PEP1 Vacuolar protein sorting/targeting protein VPS10 in Saccharomyces cerevisiae

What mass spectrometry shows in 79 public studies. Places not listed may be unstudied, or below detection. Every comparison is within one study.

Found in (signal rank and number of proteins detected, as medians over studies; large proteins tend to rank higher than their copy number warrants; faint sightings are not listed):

• cultured cells; rank 920 of 3300 (67 studies, middle half 720 to 1400)
• colonies; rank 910 of 2500 (1 study)
• meiotic cells; rank 1300 of 2600 (1 study)

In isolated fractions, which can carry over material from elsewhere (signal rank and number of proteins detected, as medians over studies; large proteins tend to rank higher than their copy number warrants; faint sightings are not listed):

• cultured cells, carbonate-washed membranes; rank 16 of 2900 (1 study)
• cultured cells, vacuolar membrane; rank 62 of 2600 (1 study)
• cultured cells, ER membranes, Elo3 immunoisolation; rank 58 of 2100 (1 study)
• cultured cells, crude membranes; rank 83 of 3500 (1 study)
• cultured cells, ER membranes, Rtn1 immunoisolation; rank 130 of 1600 (1 study)
• cultured cells, nucleus; rank 240 of 3400 (1 study)
• cultured cells, vacuoles; rank 170 of 1600 (4 studies, 41 to 530)
• cultured cells, insoluble fraction; rank 320 of 3000 (2 studies, 240 to 410)
• cultured cells, 24,000 g pellet; rank 500 of 3400 (1 study)
• cultured cells, 12,000 g pellet; rank 620 of 3600 (1 study)
• cultured cells, 78,000 g pellet; rank 800 of 2800 (1 study)

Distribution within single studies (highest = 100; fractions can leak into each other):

• fractions of cultured cells: carbonate-washed membranes 100, ER membranes, Rtn1 immunoisolation 92, crude membranes 44, whole 16
• fractions of cultured cells: 100 kDa filter retentate 100, 50 kDa filter retentate 39, 30 kDa filter retentate 15
• fractions of cultured cells: 24,000 g pellet 100, 12,000 g pellet 86, 6,000 g pellet 43, 78,000 g pellet 43, down to cytosol 1

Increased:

• wild-type Saccharomyces cerevisiae cells grown in SCD medium | tunicamycin (4 h) vs untreated | 1.9× (n=4)
• wild-type Saccharomyces cerevisiae cells grown in SCD medium | tunicamycin (4 h) vs untreated, in rpn4 deletion cells | 1.6× (n=4)
• Saccharomyces cerevisiae chemostat cultures at dilution rate 0.2 per hour | nitrogen limitation (C/N 30) vs carbon limitation | 1.3× (n=2)
• whole-cell homogenate of Saccharomyces cerevisiae (strain SSY122) cells grown in SCD medium | 2 ug/ml tunicamycin (3 h) vs untreated | 1.7× (n=3)
• vacuoles isolated from Saccharomyces cerevisiae cells | vps1 deletion vs wild type | 3.4× (n=3)

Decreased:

• Saccharomyces cerevisiae cells | 42 °C for 60 min vs 25 °C, Hsf1-depleted Msn2/4-deleted cells | 2.4× (n=3)

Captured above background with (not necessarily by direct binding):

• anti-ALFA pull-downs from Saccharomyces cerevisiae cells | ALFA-tagged Lcb1 lacking transmembrane helix 1 pull-down vs untagged control pull-down | 7.9× (n=3)

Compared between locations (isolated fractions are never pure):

• Saccharomyces cerevisiae cells expressing Elo3 bait grown in SCD complete medium | Elo3-isolated ER membranes vs whole cell lysate | 11× higher (n=3)
• Saccharomyces cerevisiae cells expressing Rtn1 bait grown in SCD complete medium | Rtn1-isolated ER membranes vs whole cell lysate | 11× higher (n=3)